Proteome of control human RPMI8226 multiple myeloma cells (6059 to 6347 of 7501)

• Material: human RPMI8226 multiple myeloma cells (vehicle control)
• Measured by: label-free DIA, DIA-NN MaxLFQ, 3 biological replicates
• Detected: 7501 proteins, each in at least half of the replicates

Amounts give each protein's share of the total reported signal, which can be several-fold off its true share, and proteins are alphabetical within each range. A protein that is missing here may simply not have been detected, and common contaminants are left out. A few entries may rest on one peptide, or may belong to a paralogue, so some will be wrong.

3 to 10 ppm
Alpha/beta hydrolase domain-containing protein 17C (ABHD17C); Disintegrin and metalloproteinase domain-containing protein 8 (ADAM8); Adhesion G-protein coupled receptor G5 (ADGRG5); Protein angel homolog 2 (ANGEL2); Ankyrin repeat domain-containing protein 39 (ANKRD39); Ankyrin repeat domain-containing protein 40 (ANKRD40); Serine/threonine-protein phosphatase 6 regulatory ankyrin repeat subunit C (ANKRD52); AP-4 complex subunit epsilon-1 (AP4E1).
AP-4 complex subunit sigma-1 (AP4S1); Apolipoprotein L1 (APOL1); ARL14 effector protein (ARL14EP); Arf-GAP with SH3 domain, ANK repeat and PH domain-containing protein 1 (ASAP1); Cyclic AMP-dependent transcription factor ATF-2 (ATF2); Protein BANP (BANP); Basal cell adhesion molecule (BCAM); B-cell linker protein (BLNK).
Bridge-like lipid transfer protein family member 3A (BLTP3A); BPI fold-containing family B member 1 (BPIFB1); BTB/POZ domain-containing protein 2 (BTBD2); Butyrophilin subfamily 3 member A1 (BTN3A1); Uncharacterized protein C15orf39 (C15orf39); Uncharacterized protein C19orf47 (C19orf47); Mitochondrial protein C2orf69 (C2orf69); Calpain-15 (CAPN15).
Caspase recruitment domain-containing protein 19 (CARD19); Coiled-coil domain-containing protein 28A (CCDC28A); Coiled-coil domain-containing protein 71L (CCDC71L); Cyclin-D1-binding protein 1 (CCNDBP1); CD82 antigen (CD82); Cell division cycle-associated protein 3 (CDCA3); Cyclin-dependent kinase 17 (CDK17); Centromere-associated protein E (CENPE).
Centromere protein L (CENPL); Centromere protein N (CENPN); Centrosomal protein of 44 kDa (CEP44); Cilia- and flagella-associated protein 410 (CFAP410); Cytosolic iron-sulfur assembly component 3 (CIAO3); Citron Rho-interacting kinase (CIT); Claudin-14 (CLDN14); Cap-specific mRNA (nucleoside-2'-O-)-methyltransferase 2 (CMTR2).
Carboxypeptidase Q (CPQ); Carnitine O-acetyltransferase (CRAT); Rootletin (CROCC); Drebrin (DBN1); Protein artemis (DCLRE1C); Putative hydrolase DDAH2 (DDAH2); DENN domain-containing protein 1A (DENND1A); Protein DENND6A (DENND6A).
Diacylglycerol kinase eta (DGKH); Dehydrogenase/reductase SDR family member 13 (DHRS13); DnaJ homolog subfamily B member 9 (DNAJB9); Dedicator of cytokinesis protein 6 (DOCK6); Histone-lysine N-methyltransferase, H3 lysine-79 specific (DOT1L); Dipeptidyl peptidase 8 (DPP8); Dihydropyrimidine dehydrogenase [NADP(+)] (DPYD); Ribonuclease 3 (DROSHA).
Dystrobrevin beta (DTNB); tRNA-uridine aminocarboxypropyltransferase 2 (DTWD2); Decapping and exoribonuclease protein (DXO); Transcription factor E2F3 (E2F3); Eukaryotic translation initiation factor 4 gamma 3 (EIF4G3); ETS-related transcription factor Elf-4 (ELF4); Endosome-associated-trafficking regulator 1 (ENTR1); Epsin-2 (EPN2).
Elongin BC and Polycomb repressive complex 2-associated protein (EPOP); Epidermal growth factor receptor kinase substrate 8-like protein 2 (EPS8L2); Epithelial-stromal interaction protein 1 (EPSTI1); Protein EVI2A (EVI2A); EVI5-like protein (EVI5L); Ena/VASP-like protein (EVL); Protein phosphatase EYA1 (EYA1); Serine protease FAM111A (FAM111A).
Protein FAM117B (FAM117B); Protein FAM204A (FAM204A); Protein FAM3A (FAM3A); F-box/LRR-repeat protein 20 (FBXL20); F-box only protein 11 (FBXO11); F-box/WD repeat-containing protein 2 (FBXW2); Low affinity immunoglobulin epsilon Fc receptor (FCER2); F-BAR and double SH3 domains protein 2 (FCHSD2).
Ferry endosomal RAB5 effector complex subunit 3 (FERRY3); Formin-like protein 2 (FMNL2); Formin-binding protein 1-like (FNBP1L); Protein FRA10AC1 (FRA10AC1); FYVE and coiled-coil domain-containing protein 1 (FYCO1); G antigen 2A (GAGE2A); Gigaxonin (GAN); Lysophospholipase D GDPD1 (GDPD1).
Guanine nucleotide-binding protein subunit alpha-11 (GNA11); G-protein coupled receptor family C group 5 member D (GPRC5D); Glutamate receptor 1 (GRIA1); General transcription factor IIH subunit 3 (GTF2H3); Histone H1.3 (H1-3); HAUS augmin-like complex subunit 6 (HAUS6); Polyamine deacetylase HDAC10 (HDAC10); Histone deacetylase 5 (HDAC5).
Probable E3 ubiquitin-protein ligase HECTD4 (HECTD4); Protein HID1 (HID1); Homer protein homolog 1 (HOMER1); BLOC-2 complex member HPS5 (HPS5); Iron-sulfur cluster co-chaperone protein HscB (HSCB); Hematopoietic SH2 domain-containing protein (HSH2D); Islet cell autoantigen 1 (ICA1); Interferon-induced protein with tetratricopeptide repeats 3 (IFIT3).
Interleukin-21 receptor (IL21R); Interleukin-3 receptor subunit alpha (IL3RA); Interleukin-6 receptor subunit alpha (IL6R); Inositol hexakisphosphate kinase 1 (IP6K1); Transcription factor JunD (JUND); Kelch repeat and BTB domain-containing protein 4 (KBTBD4); Kelch repeat and BTB domain-containing protein 8 (KBTBD8); E3 ubiquitin-protein ligase KCMF1 (KCMF1).
Potassium voltage-gated channel subfamily A member 3 (KCNA3); BTB/POZ domain-containing protein KCTD3 (KCTD3); Kinesin-like protein KIF18A (KIF18A); Krueppel-like factor 16 (KLF16); Kelch-like protein 7 (KLHL7); Outer kinetochore KNL1 complex subunit KNL1 (KNL1); La-related protein 1B (LARP1B); Protein lin-37 homolog (LIN37).
Hormone-sensitive lipase (LIPE); Leucine-rich repeat protein 1 (LRR1); U6 snRNA-associated Sm-like protein LSm7 (LSM7); Leucine zipper protein 1 (LUZP1); Macrophage immunometabolism regulator (MACIR); Glycoprotein endo-alpha-1,2-mannosidase-like protein (MANEAL); Mitogen-activated protein kinase kinase kinase kinase 5 (MAP4K5); Mitogen-activated protein kinase 12 (MAPK12).
MBT domain-containing protein 1 (MBTD1); MAPK regulated corepressor interacting protein 2 (MCRIP2); Microspherule protein 1 (MCRS1); Mediator of RNA polymerase II transcription subunit 13 (MED13); Myocyte-specific enhancer factor 2A (MEF2A); Mesoderm induction early response protein 3 (MIER3); Mitoguardin 2 (MIGA2); E3 ubiquitin-protein ligase makorin-1 (MKRN1).
Protein MMS22-like (MMS22L); Mitochondrial inner membrane protein Mpv17 (MPV17); Large ribosomal subunit protein mL66 (MRPS18A); MSL complex subunit 3 (MSL3); Transcription termination factor 4, mitochondrial (MTERF4); Unconventional myosin-IXb (MYO9B); Deubiquitinase MYSM1 (MYSM1); Mitotic-spindle organizing protein 1 (MZT1).
N-alpha-acetyltransferase 80 (NAA80); SOSS complex subunit B2 (NABP1); Neuron navigator 2 (NAV2); Serine/threonine-protein kinase Nek2 (NEK2); Nucleolus and neural progenitor protein (NEPRO); Nuclear factor related to kappa-B-binding protein (NFRKB); NF-kappa-B inhibitor-interacting Ras-like protein 2 (NKIRAS2); Nocturnin (NOCT).
Protein NPAT (NPAT); Protein FAN (NSMAF); NUAK family SNF1-like kinase 1 (NUAK1); 2'-5'-oligoadenylate synthase-like protein (OASL); 5-oxoprolinase (OPLAH); Olfactory receptor 1M1 (OR1M1); S-geranylgeranyl-glutathione receptor P2RY8 (P2RY8); PPP2R1A-PPP2R2A-interacting phosphatase regulator 1 (PABIR1).
Proton-activated chloride channel (PACC1); Platelet-activating factor acetylhydrolase 2, cytoplasmic (PAFAH2); Protein mono-ADP-ribosyltransferase PARP12 (PARP12); InaD-like protein (PATJ); POZ-, AT hook-, and zinc finger-containing protein 1 (PATZ1); PAX-interacting protein 1 (PAXIP1); Protein-L-isoaspartate O-methyltransferase domain-containing protein 2 (PCMTD2); cGMP-inhibited 3',5'-cyclic phosphodiesterase 3B (PDE3B).
Myomegalin (PDE4DIP); Peroxisomal ATPase PEX1 (PEX1); Phosphatidylinositol N-acetylglucosaminyltransferase subunit A (PIGA); GPI alpha-1,4-mannosyltransferase I, catalytic subunit (PIGM); Phosphatidylinositol N-acetylglucosaminyltransferase subunit Q (PIGQ); Glucosaminyl-phosphatidylinositol-acyltransferase PIGW (PIGW); Phosphatidylinositol 3-kinase regulatory subunit gamma (PIK3R3); Pleckstrin homology domain-containing family A member 8 (PLEKHA8).
POC1 centriolar protein homolog A (POC1A); GDP-fucose protein O-fucosyltransferase 2 (POFUT2); DNA polymerase epsilon subunit 2 (POLE2); DNA polymerase subunit gamma-1 (POLG); DNA-directed RNA polymerase I subunit RPA12 (POLR1H); DNA-directed RNA polymerases I, II, and III subunit RPABC2 (POLR2F); Protein O-linked-mannose beta-1,4-N-acetylglucosaminyltransferase 2 (POMGNT2); Liprin-alpha-3 (PPFIA3).
Protein phosphatase 1F (PPM1F); Lysosomal thioesterase PPT2 (PPT2); Pentatricopeptide repeat-containing protein 2, mitochondrial (PTCD2); Receptor-type tyrosine-protein phosphatase epsilon (PTPRE); PWWP domain-containing protein 2A (PWWP2A); Guanine nucleotide exchange factor for Rab-3A (RAB3IL1); Rab GTPase-binding effector protein 1 (RABEP1); Retinoic acid receptor alpha (RARA).
Ras association domain-containing protein 2 (RASSF2); Rabenosyn-5 (RBSN); Proto-oncogene c-Rel (REL); Ral guanine nucleotide dissociation stimulator-like 1 (RGL1); Rhomboid-related protein 4 (RHBDD1); Inactive rhomboid protein 2 (RHBDF2); Guanine nucleotide exchange factor subunit RIC1 (RIC1); E3 ubiquitin-protein ligase RNF149 (RNF149).
E3 ubiquitin-protein ligase RNF34 (RNF34); Ribonuclease P protein subunit p21 (RPP21); RING finger and SPRY domain-containing protein 1 (RSPRY1); Sodium channel modifier 1 (SCNM1); Protein adenylyltransferase SelO, mitochondrial (SELENOO); Sentrin-specific protease 5 (SENP5); SH2 domain-containing protein 4A (SH2D4A); Natural resistance-associated macrophage protein 2 (SLC11A2).
Solute carrier family 15 member 4 (SLC15A4); Solute carrier family 41 member 3 (SLC41A3); Large neutral amino acids transporter small subunit 3 (SLC43A1); Mitochondrial sodium/calcium exchanger protein (SLC8B1); SWI/SNF-related matrix-associated actin-dependent regulator of chromatin subfamily D member 3 (SMARCD3); Small integral membrane protein 8 (SMIM8); N-lysine methyltransferase SMYD2 (SMYD2); Synaptosomal-associated protein 47 (SNAP47).
Sorting nexin-18 (SNX18); Sorting nexin-4 (SNX4); Sp110 nuclear body protein (SP110); Spindlin-1 (SPIN1); Polyprenal reductase (SRD5A3); SLIT-ROBO Rho GTPase-activating protein 1 (SRGAP1); CMP-N-acetylneuraminate-poly-alpha-2,8-sialyltransferase (ST8SIA4); Serine/threonine-protein kinase STK11 (STK11).
Serine/threonine-protein kinase 33 (STK33); Stomatin-like protein 1 (STOML1); STE20-related kinase adapter protein alpha (STRADA); TRAF family member-associated NF-kappa-B activator (TANK); Serine/threonine-protein kinase TAO2 (TAOK2); TBC1 domain family member 20 (TBC1D20); TBC domain-containing protein kinase-like protein (TBCK); Ribosome quality control complex subunit TCF25 (TCF25).
Transcription factor E2-alpha (TCF3); Terminal nucleotidyltransferase 5C (TENT5C); tRNA (32-2'-O)-methyltransferase regulator THADA (THADA); Thrombospondin-1 (THBS1); Metalloproteinase inhibitor 2 (TIMP2); Tight junction protein 1 (TJP1); Serine/threonine-protein kinase tousled-like 2 (TLK2); TM2 domain-containing protein 3 (TM2D3).
Transmembrane protein 161B (TMEM161B); Transmembrane protein 177 (TMEM177); Transmembrane protein 237 (TMEM237); Transmembrane protein 245 (TMEM245); Transmembrane protein 254 (TMEM254); Transmembrane protein 39A (TMEM39A); Transmembrane protein 87B (TMEM87B); Thiol S-methyltransferase TMT1B (TMT1B).
Tumor necrosis factor receptor superfamily member 10D (TNFRSF10D); TNF receptor-associated factor 5 (TRAF5); TRAF-type zinc finger domain-containing protein 1 (TRAFD1); E3 ubiquitin-protein ligase TRIM38 (TRIM38); tRNA (adenine(58)-N(1))-methyltransferase, mitochondrial (TRMT61B); Testis-specific Y-encoded-like protein 2 (TSPYL2); Tetratricopeptide repeat protein 38 (TTC38); Tubulin--tyrosine ligase (TTL).
E3 ubiquitin-protein ligase UBR1 (UBR1); Protein unc-13 homolog B (UNC13B); RING finger protein unkempt homolog (UNK); Uracil phosphoribosyltransferase homolog (UPRT); Ubiquitin carboxyl-terminal hydrolase 1 (USP1); Ubiquitin carboxyl-terminal hydrolase 20 (USP20); Histone demethylase UTY (UTY); Vang-like protein 1 (VANGL1).
Vacuolar protein sorting-associated protein 26C (VPS26C); WD repeat and coiled-coil-containing protein (WDCP); Wolframin (WFS1); YEATS domain-containing protein 2 (YEATS2); E3 SUMO-protein ligase ZBED1 (ZBED1); Zinc finger and BTB domain-containing protein 14 (ZBTB14); Palmitoyltransferase ZDHHC12 (ZDHHC12); Palmitoyltransferase ZDHHC20 (ZDHHC20).
Palmitoyltransferase ZDHHC3 (ZDHHC3); Protein zer-1 homolog (ZER1); Zinc fingers and homeoboxes protein 1 (ZHX1); Zinc finger protein with KRAB and SCAN domains 1 (ZKSCAN1); Zinc finger protein 131 (ZNF131); Zinc finger protein 143 (ZNF143); Zinc finger protein 292 (ZNF292); Zinc finger protein 460 (ZNF460).
Zinc finger protein 556 (ZNF556); Zinc finger protein 557 (ZNF557); Zinc finger protein 574 (ZNF574); Zinc finger protein 579 (ZNF579); Zinc finger protein 664 (ZNF664); Zinc finger protein 672 (ZNF672); Zinc finger protein 740 (ZNF740); Zinc finger protein 8 (ZNF8).
Zinc finger SWIM domain-containing protein 8 (ZSWIM8).